## Stachyose

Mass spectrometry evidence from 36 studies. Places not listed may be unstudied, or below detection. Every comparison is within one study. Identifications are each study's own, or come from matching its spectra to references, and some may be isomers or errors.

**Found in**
  urine (Homo sapiens); 3 studies
  cecal contents (Mus musculus); 3 studies
  feces (Homo sapiens); 2 studies
  blood serum (Mus musculus); 2 studies
  eggs (Aedes albopictus); 1 study
  whole animal (Aphaenogaster picea); 1 study
  root (Cynodon transvaalensis with Belonolaimus longicaudatus); 1 study
  brain (Danio rerio); 1 study
  fin (Danio rerio); 1 study
  heart (Danio rerio); 1 study
  intestine (Danio rerio); 1 study
  liver (Danio rerio); 1 study
  muscle (Danio rerio); 1 study
  blood serum (Danio rerio); 1 study
  fruit (Eriobotrya japonica); 1 study
  pancreas (Homo sapiens); 1 study
  saliva (Homo sapiens); 1 study
  amniotic fluid (Homo sapiens); 1 study
  clear cell renal cell carcinoma (Homo sapiens); 1 study
  kidney (Homo sapiens); 1 study
  embryo (Hordeum vulgare); 1 study
  seed (Lens culinaris); 1 study
  placenta (Mus musculus); 1 study
  kidney cortex (Mus musculus); 1 study
  liver (Mus musculus); 1 study
  cecal contents (Mus musculus with Anaerostipes sp.); 1 study
  cecal contents (Mus musculus with Citrobacter portucalensis); 1 study
  feces (Mus musculus with Anaerostipes sp.); 1 study
  feces (Mus musculus with Citrobacter portucalensis); 1 study
  urine (Mus musculus with Anaerostipes sp.); 1 study
  urine (Mus musculus with Citrobacter portucalensis); 1 study
  cecum (Mus musculus with Escherichia coli); 1 study
  cecum (Mus musculus); 1 study
  intestinal epithelial cells (Mus musculus); 1 study
  urine (Mus musculus); 1 study
  cecal contents (Mus musculus with Eggerthella lenta); 1 study
  large intestine contents (Mus musculus); 1 study
  large intestine contents (Mus musculus with Eggerthella lenta); 1 study
  small intestine contents (Mus musculus); 1 study
  small intestine contents (Mus musculus with Eggerthella lenta); 1 study
  colon mucosa (Mus musculus); 1 study
  extensor digitorum longus muscle (Mus musculus); 1 study
  soleus muscle (Mus musculus); 1 study
  adult female worms (Schistosoma mansoni); 1 study
  blood plasma (Tamiasciurus hudsonicus); 1 study
  seed (Vigna unguiculata); 1 study
  dental plaque (microbial community with Homo sapiens); 1 study

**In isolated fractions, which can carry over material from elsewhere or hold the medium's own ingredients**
  egg, polar extract (Apis mellifera); 1 study
  reactor water, culture medium (microbial community); 1 study

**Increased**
  amoxicillin vs vehicle, in luminal contents of the cecum of C57BL/6 mice: 28x (n=6)
  amoxicillin vs vehicle, in luminal contents of the colon of C57BL/6 mice: 17x (n=5)
  amoxicillin vs vehicle, in luminal contents of the distal small intestine of C57BL/6 mice: 12x (n=6)
  mid-June vs mid-May collection, in eggs laid by honey bee queens in field colonies of apiary 2: 2.6x (n=9)

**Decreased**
  five-member bacterial community vs germ-free, in cecal contents of adult male Swiss Webster mice: 1000x (n=5)
  simplified microbiota colonization vs germ-free, in cecum content of 12-week-old mice: 54x (n=8)
  SPF microbiota colonization vs germ-free, in cecum content of 12-week-old mice: 68x (n=7)
  Citrobacter portucalensis mono-colonization vs germ-free, in feces of adult male Swiss Webster mice: 2.9x (n=8)
  vitamin A-deficient diet vs regular chow, in wild type mice, in kidney cortex of adult male C57BL/6 mice: 23x (n=4)
  vitamin A-deficient diet vs regular chow, in TRACK mice, in kidney cortex of adult male C57BL/6 mice: 12x (n=4)
  infested gallery phloem vs adjacent uninfested phloem, in phloem of green ash (Fraxinus pennsylvanica) trees infested by emerald ash borer, sampled in a natural forest: 22x (n=4)
  infested gallery phloem vs adjacent uninfested phloem, in phloem of white ash (Fraxinus americana) trees infested by emerald ash borer, sampled in a natural forest: 4x (n=4)
  35 °C vs 25 °C germination, both dark and 80% water, in seeds of cowpea (Vigna unguiculata): 200000000x (n=3)
  two-week acclimation at 4 °C vs room temperature control, in whole workers of the forest ant Aphaenogaster picea: 5.8x (n=4)